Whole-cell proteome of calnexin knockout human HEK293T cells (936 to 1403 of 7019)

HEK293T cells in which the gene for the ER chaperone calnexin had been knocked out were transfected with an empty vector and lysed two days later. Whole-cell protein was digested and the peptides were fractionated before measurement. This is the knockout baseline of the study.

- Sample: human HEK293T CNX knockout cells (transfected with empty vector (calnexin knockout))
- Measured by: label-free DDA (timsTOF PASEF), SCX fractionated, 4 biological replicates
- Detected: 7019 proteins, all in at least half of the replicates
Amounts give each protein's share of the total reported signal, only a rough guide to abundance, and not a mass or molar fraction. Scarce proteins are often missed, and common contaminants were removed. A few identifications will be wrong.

- Pyridoxal kinase (PDXK)	0.023%
- Tyrosine-protein phosphatase non-receptor type 1 (PTPN1)	0.023%
- Signal recognition particle subunit SRP72 (SRP72)	0.023%
- Tubulin gamma-1 chain (TUBG1/TUBG2)	0.023%
- ADP-ribosylation factor 4 (ARF4)	0.023%
- Sideroflexin-1 (SFXN1)	0.023%
- PRA1 family protein 3 (ARL6IP5)	0.023%
- Translocon-associated protein subunit alpha (SSR1)	0.023%
- E3 ubiquitin-protein ligase BRE1A (RNF20)	0.023%
- Microtubule-associated protein RP/EB family member 2 (MAPRE2)	0.023%
- Kinesin-like protein KIF11 (KIF11)	0.023%
- Protein LSM12 (LSM12)	0.023%
- Histone deacetylase 1 (HDAC1)	0.023%
- 3-mercaptopyruvate sulfurtransferase (MPST)	0.023%
- mRNA turnover protein 4 homolog (MRTO4)	0.023%
- Probable ATP-dependent RNA helicase DDX20 (DDX20)	0.023%
- Telomere-associated protein RIF1 (RIF1)	0.023%
- Protein THEM6 (THEM6)	0.023%
- Methionine aminopeptidase 2 (METAP2)	0.023%
- Protein transport protein Sec23B (SEC23B)	0.022%
- F-actin-capping protein subunit alpha-2 (CAPZA2)	0.022%
- Alpha-taxilin (TXLNA)	0.022%
- N-acetylneuraminate-9-phosphate synthase (NANS)	0.022%
- Protein arginine N-methyltransferase 1 (PRMT1)	0.022%
- Lysophosphatidic acid phosphatase type 6 (ACP6)	0.022%
- Ubiquitin-conjugating enzyme E2 variant 2 (UBE2V2)	0.022%
- Ubiquitin carboxyl-terminal hydrolase 39 (USP39)	0.022%
- Non-selective voltage-gated ion channel VDAC3 (VDAC3)	0.022%
- Acyl-protein thioesterase 1 (LYPLA1)	0.022%
- DNA-directed RNA polymerase II subunit RPB7 (POLR2G)	0.022%
- Probable RNA polymerase II nuclear localization protein SLC7A6OS (SLC7A6OS)	0.022%
- Sorting nexin-2 (SNX2)	0.022%
- Pyridoxal phosphate homeostasis protein (PLPBP)	0.022%
- Centrosomal protein of 112 kDa (CEP112)	0.022%
- Succinate dehydrogenase [ubiquinone] iron-sulfur subunit, mitochondrial (SDHB)	0.022%
- Translational activator of cytochrome c oxidase 1 (TACO1)	0.022%
- Serine/threonine-protein phosphatase 2A 55 kDa regulatory subunit B alpha isoform (PPP2R2A)	0.022%
- Mitochondrial import receptor subunit TOM20 homolog (TOMM20)	0.022%
- Alanine--tRNA ligase, mitochondrial (AARS2)	0.022%
- Monofunctional C1-tetrahydrofolate synthase, mitochondrial (MTHFD1L)	0.022%
- Glucose-6-phosphate 1-dehydrogenase (G6PD)	0.022%
- Catenin alpha-1 (CTNNA1)	0.022%
- Core-binding factor subunit beta (CBFB)	0.022%
- Low molecular weight phosphotyrosine protein phosphatase (ACP1)	0.022%
- Protein LTV1 homolog (LTV1)	0.022%
- Mesencephalic astrocyte-derived neurotrophic factor (MANF)	0.022%
- Charged multivesicular body protein 4b (CHMP4B)	0.022%
- Calmin (CLMN)	0.022%
- Condensin complex subunit 1 (NCAPD2)	0.022%
- Sorting nexin-12 (SNX12)	0.022%
- Ubiquitin carboxyl-terminal hydrolase 14 (USP14)	0.022%
- Glutamate-rich WD repeat-containing protein 1 (GRWD1)	0.022%
- WD repeat-containing protein 1 (WDR1)	0.022%
- 5'-nucleotidase domain-containing protein 1 (NT5DC1)	0.022%
- SRSF protein kinase 1 (SRPK1)	0.022%
- Mitochondrial glutamate carrier 1 (SLC25A22)	0.022%
- Cytochrome c oxidase subunit 4 isoform 1, mitochondrial (COX4I1)	0.022%
- Protein transport protein Sec31A (SEC31A)	0.022%
- Glucose-induced degradation protein 8 homolog (GID8)	0.022%
- ATP-dependent RNA helicase DHX30 (DHX30)	0.022%
- tRNA N6-adenosine threonylcarbamoyltransferase (OSGEP)	0.022%
- Ras-related protein Rab-2A (RAB2A)	0.022%
- Enhancer of mRNA-decapping protein 4 (EDC4)	0.022%
- Isocitrate dehydrogenase [NADP] cytoplasmic (IDH1)	0.022%
- Survival motor neuron protein (SMN1)	0.022%
- COMM domain-containing protein 1 (COMMD1)	0.022%
- Lysophosphatidylcholine acyltransferase 1 (LPCAT1)	0.022%
- Proteasome assembly chaperone 1 (PSMG1)	0.022%
- Cathepsin D (CTSD)	0.021%
- Oxaloacetate tautomerase FAHD1, mitochondrial (FAHD1)	0.021%
- Ribonuclease P protein subunit p30 (RPP30)	0.021%
- Polyadenylate-binding protein 2 (PABPN1)	0.021%
- Catenin beta-1 (CTNNB1)	0.021%
- Proline-, glutamic acid- and leucine-rich protein 1 (PELP1)	0.021%
- PEST proteolytic signal-containing nuclear protein (PCNP)	0.021%
- Alpha-adducin (ADD1)	0.021%
- Ran-binding protein 3 (RANBP3)	0.021%
- General transcription factor IIF subunit 2 (GTF2F2)	0.021%
- Actin-like protein 6A (ACTL6A)	0.021%
- UV excision repair protein RAD23 homolog A (RAD23A)	0.021%
- Signal recognition particle 9 kDa protein (SRP9)	0.021%
- Reticulon-4 (RTN4)	0.021%
- U6 snRNA-associated Sm-like protein LSm4 (LSM4)	0.021%
- Monocarboxylate transporter 1 (SLC16A1)	0.021%
- Nuclear pore glycoprotein p62 (NUP62)	0.021%
- NADPH--cytochrome P450 reductase (POR)	0.021%
- Intermembrane lipid transfer protein VPS13C (VPS13C)	0.021%
- Far upstream element-binding protein 3 (FUBP3)	0.021%
- Hsc70-interacting protein (ST13/ST13P5)	0.021%
- Exosome complex component RRP46 (EXOSC5)	0.021%
- Splicing factor 3A subunit 2 (SF3A2)	0.021%
- HCLS1-associated protein X-1 (HAX1)	0.021%
- DCN1-like protein 5 (DCUN1D5)	0.021%
- Ubiquitin-like modifier-activating enzyme 5 (UBA5)	0.021%
- U2 small nuclear ribonucleoprotein B'' (SNRPB2)	0.021%
- DNA repair and recombination protein RAD54B (RAD54B)	0.021%
- Actin-related protein 2/3 complex subunit 4 (ARPC4)	0.021%
- Microtubule-actin cross-linking factor 1, isoforms 1/2/3/4/5 (MACF1)	0.021%
- Peptidyl-prolyl cis-trans isomerase-like 1 (PPIL1)	0.021%
- Dihydrolipoyllysine-residue succinyltransferase component of 2-oxoglutarate dehydrogenase complex, mitochondrial (DLST)	0.021%
- DNA mismatch repair protein Msh6 (MSH6)	0.021%
- Sorcin (SRI)	0.021%
- Platelet-activating factor acetylhydrolase IB subunit beta (PAFAH1B1)	0.021%
- E3 ubiquitin-protein ligase RBX1 (RBX1)	0.021%
- U1 small nuclear ribonucleoprotein C (SNRPC)	0.021%
- Programmed cell death protein 6 (PDCD6)	0.021%
- Proline-rich protein PRCC (PRCC)	0.021%
- mRNA export factor RAE1 (RAE1)	0.021%
- Centromere/kinetochore protein zw10 homolog (ZW10)	0.021%
- C-Jun-amino-terminal kinase-interacting protein 4 (SPAG9)	0.021%
- Elongation factor-like GTPase 1 (EFL1)	0.021%
- Protein DEK (DEK)	0.02%
- Actin-related protein 2/3 complex subunit 3 (ARPC3)	0.02%
- V-type proton ATPase subunit B, brain isoform (ATP6V1B2)	0.02%
- NADH dehydrogenase [ubiquinone] iron-sulfur protein 8, mitochondrial (NDUFS8)	0.02%
- Ubiquitin-conjugating enzyme E2 variant 1 (UBE2V1)	0.02%
- Glutamine--fructose-6-phosphate aminotransferase [isomerizing] 1 (GFPT1)	0.02%
- Protein flightless-1 homolog (FLII)	0.02%
- Small COPII coat GTPase SAR1B (SAR1B)	0.02%
- Prefoldin subunit 2 (PFDN2)	0.02%
- Methionine adenosyltransferase 2 subunit beta (MAT2B)	0.02%
- ADP-ribosylation factor-like protein 6-interacting protein 1 (ARL6IP1)	0.02%
- Cytoplasmic dynein 1 light intermediate chain 1 (DYNC1LI1)	0.02%
- Stalled ribosome sensor GCN1 (GCN1)	0.02%
- CD2 antigen cytoplasmic tail-binding protein 2 (CD2BP2)	0.02%
- SAP domain-containing ribonucleoprotein (SARNP)	0.02%
- Type-1 angiotensin II receptor-associated protein (AGTRAP)	0.02%
- Fragile X messenger ribonucleoprotein 1 (FMR1)	0.02%
- Thymidylate synthase (TYMS)	0.02%
- Coatomer subunit zeta-1 (COPZ1)	0.02%
- MYG1 exonuclease (MYG1)	0.02%
- Methylosome protein WDR77 (WDR77)	0.02%
- Ubiquitin thioesterase OTUB1 (OTUB1)	0.02%
- Phosphomannomutase 2 (PMM2)	0.02%
- Glia maturation factor beta (GMFB)	0.02%
- U1 small nuclear ribonucleoprotein A (SNRPA)	0.02%
- Transmembrane protein 43 (TMEM43)	0.02%
- Transmembrane emp24 domain-containing protein 2 (TMED2)	0.02%
- Farnesyl pyrophosphate synthase (FDPS)	0.02%
- Nuclear pore complex protein Nup155 (NUP155)	0.02%
- Kinectin (KTN1)	0.02%
- Serine/threonine-protein phosphatase 6 catalytic subunit (PPP6C)	0.02%
- Cytochrome c1, heme protein, mitochondrial (CYC1)	0.02%
- U6 snRNA-associated Sm-like protein LSm3 (LSM3)	0.02%
- CUGBP Elav-like family member 1 (CELF1)	0.02%
- Transcription elongation factor A protein 1 (TCEA1)	0.02%
- Heme oxygenase 2 (HMOX2)	0.02%
- 26S proteasome non-ATPase regulatory subunit 7 (PSMD7)	0.02%
- Very-long-chain enoyl-CoA reductase (TECR)	0.02%
- Superoxide dismutase [Mn], mitochondrial (SOD2)	0.02%
- ADP-ribosylation factor-like protein 8B (ARL8B)	0.02%
- Eukaryotic translation initiation factor 4E (EIF4E)	0.02%
- Large ribosomal subunit protein uL1m (MRPL1)	0.02%
- Secretory carrier-associated membrane protein 3 (SCAMP3)	0.02%
- Serine/threonine-protein phosphatase PP1-beta catalytic subunit (PPP1CB)	0.02%
- Serine/threonine-protein kinase mTOR (MTOR)	0.02%
- N-alpha-acetyltransferase 25, NatB auxiliary subunit (NAA25)	0.02%
- AP-1 complex subunit mu-1 (AP1M1)	0.02%
- Large ribosomal subunit protein mL65 (MRPS30)	0.02%
- Guanine nucleotide-binding protein G(I)/G(S)/G(T) subunit beta-2 (GNB2)	0.02%
- Parafibromin (CDC73)	0.019%
- Thioredoxin, mitochondrial (TXN2)	0.019%
- Protein Red (IK)	0.019%
- Peptidyl-tRNA hydrolase 2, mitochondrial (PTRH2)	0.019%
- Large ribosomal subunit protein eL36 (RPL36)	0.019%
- Band 4.1-like protein 2 (EPB41L2)	0.019%
- Intraflagellar transport protein 27 homolog (IFT27)	0.019%
- UBX domain-containing protein 1 (UBXN1)	0.019%
- B-cell receptor-associated protein 31 (BCAP31)	0.019%
- Prelamin-A/C (LMNA)	0.019%
- Structural maintenance of chromosomes protein 2 (SMC2)	0.019%
- Secretory carrier-associated membrane protein 2 (SCAMP2)	0.019%
- 14 kDa phosphohistidine phosphatase (PHPT1)	0.019%
- Myristoylated alanine-rich C-kinase substrate (MARCKS)	0.019%
- Oligoribonuclease, mitochondrial (REXO2)	0.019%
- Nuclear cap-binding protein subunit 1 (NCBP1)	0.019%
- Bifunctional methylenetetrahydrofolate dehydrogenase/cyclohydrolase, mitochondrial (MTHFD2)	0.019%
- BH3-interacting domain death agonist (BID)	0.019%
- Transcription factor A, mitochondrial (TFAM)	0.019%
- Multiple inositol polyphosphate phosphatase 1 (MINPP1)	0.019%
- Ras-related protein Rab-1B (RAB1B)	0.019%
- Nuclear pore complex protein Nup160 (NUP160)	0.019%
- Large ribosomal subunit protein bL9m (MRPL9)	0.019%
- Ribosomal protein eL22-like (RPL22L1)	0.019%
- Guanine nucleotide-binding protein G(s) subunit alpha isoforms XLas (GNAS)	0.019%
- YLP motif-containing protein 1 (YLPM1)	0.019%
- La-related protein 1 (LARP1)	0.019%
- Golgi reassembly-stacking protein 2 (GORASP2)	0.019%
- C-terminal-binding protein 1 (CTBP1)	0.019%
- AP-2 complex subunit alpha-2 (AP2A2)	0.019%
- Pachytene checkpoint protein 2 homolog (TRIP13)	0.019%
- Ubiquitin-conjugating enzyme E2 K (UBE2K)	0.019%
- Argininosuccinate synthase (ASS1)	0.019%
- Heat shock 70 kDa protein 4L (HSPA4L)	0.019%
- N-alpha-acetyltransferase 10 (NAA10)	0.019%
- Coronin-1B (CORO1B)	0.019%
- Prefoldin subunit 6 (PFDN6)	0.019%
- UPF0488 protein C8orf33 (C8orf33)	0.019%
- Ras suppressor protein 1 (RSU1)	0.019%
- Oxysterol-binding protein 1 (OSBP)	0.019%
- Hydroxysteroid dehydrogenase-like protein 2 (HSDL2)	0.019%
- E3 ubiquitin-protein ligase CHIP (STUB1)	0.019%
- DNA-directed RNA polymerases I, II, and III subunit RPABC3 (POLR2H)	0.019%
- ATP-dependent 6-phosphofructokinase, muscle type (PFKM)	0.019%
- Thioredoxin-related transmembrane protein 1 (TMX1)	0.019%
- Adenosine 5'-monophosphoramidase HINT2 (HINT2)	0.019%
- Mitochondrial import receptor subunit TOM34 (TOMM34)	0.019%
- Alkyldihydroxyacetonephosphate synthase, peroxisomal (AGPS)	0.019%
- tRNA methyltransferase 10 homolog C (TRMT10C)	0.019%
- Tyrosine-protein kinase CSK (CSK)	0.018%
- Cysteine protease ATG4B (ATG4B)	0.018%
- Apoptotic chromatin condensation inducer in the nucleus (ACIN1)	0.018%
- Transforming acidic coiled-coil-containing protein 2 (TACC2)	0.018%, found in 2 of 4
- SWI/SNF complex subunit SMARCC1 (SMARCC1)	0.018%
- Ceramide synthase 2 (CERS2)	0.018%
- CYFIP-related Rac1 interactor B (CYRIB)	0.018%
- 1,4-alpha-glucan-branching enzyme (GBE1)	0.018%
- Gephyrin (GPHN)	0.018%
- DNA-directed RNA polymerase II subunit RPB3 (POLR2C)	0.018%
- Cytoskeleton-associated protein 5 (CKAP5)	0.018%
- SEC23-interacting protein (SEC23IP)	0.018%
- ATP-dependent RNA helicase DDX42 (DDX42)	0.018%
- Uroporphyrinogen decarboxylase (UROD)	0.018%
- Protein FAM98B (FAM98B)	0.018%
- Glutathione synthetase (GSS)	0.018%
- Zyxin (ZYX)	0.018%
- Tetratricopeptide repeat protein 4 (TTC4)	0.018%
- Polyribonucleotide nucleotidyltransferase 1, mitochondrial (PNPT1)	0.018%
- KH domain-containing RNA-binding protein QKI (QKI)	0.018%
- Adapter molecule crk (CRK)	0.018%
- Drebrin-like protein (DBNL)	0.018%
- Ubiquitin-conjugating enzyme E2 C (UBE2C)	0.018%
- Ubiquitin carboxyl-terminal hydrolase 9X (USP9X)	0.018%
- Nuclear pore complex protein Nup153 (NUP153)	0.018%
- COP9 signalosome complex subunit 1 (GPS1)	0.018%
- Centrin-2 (CETN2)	0.018%
- Golgi resident protein GCP60 (ACBD3)	0.018%
- Methylthioribose-1-phosphate isomerase (MRI1)	0.018%
- Translation initiation factor eIF2B subunit beta (EIF2B2)	0.018%
- GRB10-interacting GYF protein 2 (GIGYF2)	0.018%
- Vacuolar protein sorting-associated protein 4B (VPS4B)	0.018%
- Translation initiation factor eIF2B subunit alpha (EIF2B1)	0.018%
- Clathrin interactor 1 (CLINT1)	0.018%
- Nck-associated protein 1 (NCKAP1)	0.018%
- COP9 signalosome complex subunit 6 (COPS6)	0.018%
- Serine/threonine-protein phosphatase 4 regulatory subunit 3A (PPP4R3A)	0.018%
- Notchless protein homolog 1 (NLE1)	0.018%
- Jupiter microtubule associated homolog 2 (JPT2)	0.018%
- Exosome complex component RRP40 (EXOSC3)	0.018%
- Nuclear RNA export factor 1 (NXF1)	0.018%
- Phosphatidylinositol 5-phosphate 4-kinase type-2 gamma (PIP4K2C)	0.018%
- Acireductone dioxygenase (ADI1)	0.018%
- PHD finger protein 10 (PHF10)	0.018%
- Catenin delta-1 (CTNND1)	0.018%
- ADP-sugar pyrophosphatase (NUDT5)	0.018%
- Cytosolic non-specific dipeptidase (CNDP2)	0.018%
- Transcription initiation factor IIE subunit beta (GTF2E2)	0.018%
- Calpain small subunit 1 (CAPNS1)	0.018%
- Glutamate dehydrogenase 1, mitochondrial (GLUD1/GLUD2)	0.018%
- Vesicle-trafficking protein SEC22b (SEC22B)	0.018%
- Ras-related protein Rab-21 (RAB21)	0.018%
- UDP-glucose:glycoprotein glucosyltransferase 1 (UGGT1)	0.018%
- Ribosome biogenesis protein BOP1 (BOP1)	0.018%
- Ras-related protein Rab-14 (RAB14)	0.018%
- Double-stranded RNA-binding protein Staufen homolog 1 (STAU1)	0.018%
- WD repeat-containing protein 46 (WDR46)	0.018%
- Phospholipase A-2-activating protein (PLAA)	0.018%
- L-xylulose reductase (DCXR)	0.018%
- Peptidyl-prolyl cis-trans isomerase D (PPID)	0.018%
- c-Myc-binding protein (MYCBP)	0.018%
- Probable cytosolic iron-sulfur protein assembly protein CIAO1 (CIAO1)	0.018%
- Isoleucine--tRNA ligase, mitochondrial (IARS2)	0.018%
- Vesicle-associated membrane protein 3 (VAMP3)	0.018%
- Coronin-1C (CORO1C)	0.018%
- Proteasomal ubiquitin receptor ADRM1 (ADRM1)	0.018%
- MOB kinase activator 1A (MOB1A/MOB1B)	0.018%
- Nuclear inhibitor of protein phosphatase 1 (PPP1R8)	0.018%
- Histone acetyltransferase type B catalytic subunit (HAT1)	0.017%
- ATP-dependent RNA helicase DDX19A (DDX19A)	0.017%
- RNA-binding protein NOB1 (NOB1)	0.017%
- Exosome complex component RRP41 (EXOSC4)	0.017%
- Endoribonuclease LACTB2 (LACTB2)	0.017%
- Extended synaptotagmin-1 (ESYT1)	0.017%
- Prolyl endopeptidase (PREP)	0.017%
- 17S U2 SnRNP complex component HTATSF1 (HTATSF1)	0.017%
- Armadillo repeat-containing protein 6 (ARMC6)	0.017%
- Glutaminase kidney isoform, mitochondrial (GLS)	0.017%
- Ubiquitin-fold modifier 1 (UFM1)	0.017%
- Glycogen debranching enzyme (AGL)	0.017%
- Eukaryotic initiation factor 4A-II (EIF4A2)	0.017%
- Exosome complex component RRP42 (EXOSC7)	0.017%
- TATA-binding protein-associated factor 2N (TAF15)	0.017%
- Deoxynucleoside triphosphate triphosphohydrolase SAMHD1 (SAMHD1)	0.017%
- NEDD8-activating enzyme E1 catalytic subunit (UBA3)	0.017%
- Protein PRRC1 (PRRC1)	0.017%
- Calcium homeostasis endoplasmic reticulum protein (CHERP)	0.017%
- Serine/threonine-protein kinase OSR1 (OXSR1)	0.017%
- Isocitrate dehydrogenase [NAD] subunit gamma, mitochondrial (IDH3G)	0.017%
- Ubiquitin-like modifier-activating enzyme 6 (UBA6)	0.017%
- Eukaryotic translation initiation factor 2A (EIF2A)	0.017%
- ADP-ribosylation factor-like protein 1 (ARL1)	0.017%
- PHD finger protein 6 (PHF6)	0.017%
- Eukaryotic translation initiation factor 3 subunit K (EIF3K)	0.017%
- Endophilin-A2 (SH3GL1)	0.017%
- Signal recognition particle subunit SRP54 (SRP54)	0.017%
- Aldehyde dehydrogenase X, mitochondrial (ALDH1B1)	0.017%
- Nucleoside diphosphate kinase homolog 7 (NME7)	0.017%
- Prefoldin subunit 4 (PFDN4)	0.017%
- Spermine synthase (SMS)	0.017%
- Protein LZIC (LZIC)	0.017%
- Protein PRRC2C (PRRC2C)	0.017%
- Serine protease HTRA2, mitochondrial (HTRA2)	0.017%
- Tubulin beta-2A chain (TUBB2A)	0.017%
- Rho GTPase-activating protein 1 (ARHGAP1)	0.017%
- U5 small nuclear ribonucleoprotein 40 kDa protein (SNRNP40)	0.017%
- Exosome complex component RRP43 (EXOSC8)	0.017%
- rRNA 2'-O-methyltransferase fibrillarin (FBL)	0.017%
- Torsin-1A-interacting protein 2 (TOR1AIP2)	0.017%
- Glycylpeptide N-tetradecanoyltransferase 1 (NMT1)	0.017%
- Pre-mRNA 3'-end-processing factor FIP1 (FIP1L1)	0.017%
- Sentrin-specific protease 3 (SENP3)	0.017%
- Ethanolaminephosphotransferase 1 (SELENOI)	0.017%
- Ras-related protein Rab-8A (RAB8A)	0.017%
- Methionine aminopeptidase 1 (METAP1)	0.017%
- Cytochrome b-c1 complex subunit Rieske, mitochondrial (UQCRFS1)	0.017%
- General transcription factor 3C polypeptide 1 (GTF3C1)	0.017%
- Glucosamine 6-phosphate N-acetyltransferase (GNPNAT1)	0.017%
- Isochorismatase domain-containing protein 2 (ISOC2)	0.017%
- Nucleolar protein 56 (NOP56)	0.017%
- Nicastrin (NCSTN)	0.017%
- Protein PBDC1 (PBDC1)	0.017%
- AP-2 complex subunit beta (AP2B1)	0.017%
- Tetratricopeptide repeat protein 1 (TTC1)	0.017%
- Prolyl 3-hydroxylase OGFOD1 (OGFOD1)	0.017%
- Metastasis-associated protein MTA1 (MTA1)	0.017%
- ERO1-like protein alpha (ERO1A)	0.017%
- Alpha-actinin-1 (ACTN1)	0.017%
- Importin-11 (IPO11)	0.017%
- Na(+)/H(+) exchange regulatory cofactor NHE-RF1 (NHERF1)	0.017%
- E3 ubiquitin/ISG15 ligase TRIM25 (TRIM25)	0.017%
- Serine/arginine repetitive matrix protein 2 (SRRM2)	0.017%
- Myosin light chain 1/3, skeletal muscle isoform (MYL1/MYL3)	0.017%
- Structural maintenance of chromosomes protein 3 (SMC3)	0.017%
- Metaxin-2 (MTX2)	0.017%
- mRNA-decapping enzyme 1A (DCP1A)	0.016%
- Protein transport protein Sec24C (SEC24C)	0.016%
- RNA-binding protein Musashi homolog 1 (MSI1)	0.016%
- Branched-chain-amino-acid aminotransferase, cytosolic (BCAT1)	0.016%
- Glycogen phosphorylase, brain form (PYGB)	0.016%
- Dihydrofolate reductase (DHFR)	0.016%
- Phosphomevalonate kinase (PMVK)	0.016%
- Cytoskeleton-associated protein 2 (CKAP2)	0.016%
- MOB-like protein phocein (MOB4)	0.016%
- Histone deacetylase complex subunit SAP18 (SAP18)	0.016%
- FAS-associated death domain protein (FADD)	0.016%
- Actin-related protein 2/3 complex subunit 1A (ARPC1A)	0.016%
- Adrenodoxin, mitochondrial (FDX1)	0.016%
- Protein ZNRD2 (ZNRD2)	0.016%
- G-patch domain and KOW motifs-containing protein (GPKOW)	0.016%
- Mitochondrial adenyl nucleotide antiporter SLC25A24 (SLC25A24)	0.016%
- Polypeptide N-acetylgalactosaminyltransferase 2 (GALNT2)	0.016%
- Structural maintenance of chromosomes protein 1A (SMC1A)	0.016%
- Bcl-2-associated transcription factor 1 (BCLAF1)	0.016%
- Leucine--tRNA ligase, mitochondrial (LARS2)	0.016%
- Tropomodulin-3 (TMOD3)	0.016%
- Anamorsin (CIAPIN1)	0.016%
- Radixin (RDX)	0.016%
- Xylulose kinase (XYLB)	0.016%
- N-terminal Xaa-Pro-Lys N-methyltransferase 1 (NTMT1)	0.016%
- Pre-mRNA-processing factor 40 homolog A (PRPF40A)	0.016%
- Protein phosphatase methylesterase 1 (PPME1)	0.016%
- NHP2-like protein 1 (SNU13)	0.016%
- Secernin-1 (SCRN1)	0.016%
- Transmembrane emp24 domain-containing protein 9 (TMED9)	0.016%
- Oxygen-dependent coproporphyrinogen-III oxidase, mitochondrial (CPOX)	0.016%
- GTP-binding protein 1 (GTPBP1)	0.016%
- Clathrin light chain A (CLTA)	0.016%, found in 3 of 4
- Kinetochore protein Spc24 (SPC24)	0.016%
- Sigma non-opioid intracellular receptor 1 (SIGMAR1)	0.016%
- Zinc finger CCCH-type antiviral protein 1 (ZC3HAV1)	0.016%
- ATP-binding cassette sub-family F member 2 (ABCF2)	0.016%
- NADH dehydrogenase [ubiquinone] 1 alpha subcomplex assembly factor 2 (NDUFAF2)	0.016%
- DNA mismatch repair protein Msh2 (MSH2)	0.016%
- Rho GTPase-activating protein 17 (ARHGAP17)	0.016%
- eIF5-mimic protein 1 (BZW2)	0.016%
- Acetyl-CoA carboxylase 1 (ACACA)	0.016%
- Thioredoxin domain-containing protein 17 (TXNDC17)	0.016%
- Transcriptional activator protein Pur-alpha (PURA)	0.016%
- Ubiquitin carboxyl-terminal hydrolase isozyme L5 (UCHL5)	0.016%
- Twinfilin-1 (TWF1)	0.016%
- Protein ERGIC-53 (LMAN1)	0.016%
- Large neutral amino acids transporter small subunit 1 (SLC7A5)	0.016%
- BOS complex subunit NCLN (NCLN)	0.016%
- ADP-ribosylhydrolase ARH3 (ADPRS)	0.016%
- ER membrane protein complex subunit 3 (EMC3)	0.016%
- Target of Myb1 membrane trafficking protein (TOM1)	0.016%
- Glucosamine-6-phosphate deaminase 1 (GNPDA1)	0.016%
- DNA topoisomerase 1 (TOP1)	0.016%
- Transformer-2 protein homolog alpha (TRA2A)	0.016%
- Thiosulfate sulfurtransferase (TST)	0.016%
- Porphobilinogen deaminase (HMBS)	0.016%
- Large ribosomal subunit protein mL48 (MRPL48)	0.016%
- tRNA (guanine(27)-N(2))-dimethyltransferase (TRMT1L)	0.016%
- NAD-dependent malic enzyme, mitochondrial (ME2)	0.016%
- Damage-control phosphatase ARMT1 (ARMT1)	0.016%
- Afadin (AFDN)	0.016%
- Dipeptidyl peptidase 3 (DPP3)	0.016%
- ATP synthase F(0) complex subunit g, mitochondrial (ATP5MG)	0.016%
- 28 kDa heat- and acid-stable phosphoprotein (PDAP1)	0.016%
- DNA replication complex GINS protein SLD5 (GINS4)	0.016%
- Mitochondrial carrier homolog 2 (MTCH2)	0.016%
- Tyrosine-protein phosphatase non-receptor type 11 (PTPN11)	0.016%
- Peptidyl-prolyl cis-trans isomerase H (PPIH)	0.016%
- Dehydrogenase/reductase SDR family member 7B (DHRS7B)	0.016%
- Lamin-B2 (LMNB2)	0.016%
- DNA replication complex GINS protein PSF2 (GINS2)	0.016%
- Glutathione peroxidase 1 (GPX1)	0.016%
- Cilia- and flagella-associated protein 20 (CFAP20)	0.016%
- Signal peptide peptidase (HM13)	0.016%
- MICOS complex subunit MIC19 (CHCHD3)	0.016%
- Small ribosomal subunit protein uS17m (MRPS17)	0.015%
- Inorganic pyrophosphatase 2, mitochondrial (PPA2)	0.015%
- Microtubule-associated protein 1B (MAP1B)	0.015%
- Large ribosomal subunit protein mL54 (MRPL54)	0.015%
- Transmembrane protein 33 (TMEM33)	0.015%
- Vesicle-associated membrane protein-associated protein A (VAPA)	0.015%
- Small ribosomal subunit protein mS35 (MRPS35)	0.015%
- N-alpha-acetyltransferase 50 (NAA50)	0.015%
- Small ribosomal subunit protein uS7m (MRPS7)	0.015%
- Phosphoribosyl pyrophosphate synthase-associated protein 1 (PRPSAP1)	0.015%
- Myeloid-derived growth factor (MYDGF)	0.015%
- Catechol O-methyltransferase (COMT)	0.015%
- Insulin-degrading enzyme (IDE)	0.015%
- Cyclin-dependent kinase 4 (CDK4)	0.015%
- NADH-ubiquinone oxidoreductase 75 kDa subunit, mitochondrial (NDUFS1)	0.015%
- Ribonucleoside-diphosphate reductase subunit M2 (RRM2)	0.015%
- Calpain-2 catalytic subunit (CAPN2)	0.015%
- Uridine-cytidine kinase 2 (UCK2)	0.015%
- Guanine nucleotide-binding protein G(i) subunit alpha-3 (GNAI3)	0.015%
- Dihydropyrimidinase-related protein 5 (DPYSL5)	0.015%
- Cyclin-dependent kinase 5 (CDK5)	0.015%
- Mitogen-activated protein kinase 3 (MAPK3)	0.015%
- Cation-independent mannose-6-phosphate receptor (IGF2R)	0.015%
- RNA polymerase II-associated protein 3 (RPAP3)	0.015%
- Histone H1.10 (H1-10)	0.015%
- Exportin-T (XPOT)	0.015%
- RNA-binding protein 10 (RBM10)	0.015%
- CD81 antigen (CD81)	0.015%
- COP9 signalosome complex subunit 5 (COPS5)	0.015%
- RNA polymerase II-associated factor 1 homolog (PAF1)	0.015%
- Ubiquitin-conjugating enzyme E2 A (UBE2A)	0.015%
- Peflin (PEF1)	0.015%
- Zinc finger CCCH domain-containing protein 15 (ZC3H15)	0.015%
- C-terminal-binding protein 2 (CTBP2)	0.015%
- Chromatin accessibility complex protein 1 (CHRAC1)	0.015%
- Nuclear pore complex protein Nup107 (NUP107)	0.015%
- Cullin-1 (CUL1)	0.015%
- Protein ARK2N (ARK2N)	0.015%
- SNW domain-containing protein 1 (SNW1)	0.015%
- Glutaredoxin-related protein 5, mitochondrial (GLRX5)	0.015%
- Cytochrome c oxidase assembly factor 3 homolog, mitochondrial (COA3)	0.015%
- Phosphatidylinositol transfer protein alpha isoform (PITPNA)	0.015%
- RNA-binding protein FXR1 (FXR1)	0.015%
- Spectrin alpha chain, non-erythrocytic 1 (SPTAN1)	0.015%
- 2-iminobutanoate/2-iminopropanoate deaminase (RIDA)	0.015%
- Vesicular integral-membrane protein VIP36 (LMAN2)	0.015%
- Annexin A7 (ANXA7)	0.015%
- Splicing factor 3B subunit 4 (SF3B4)	0.015%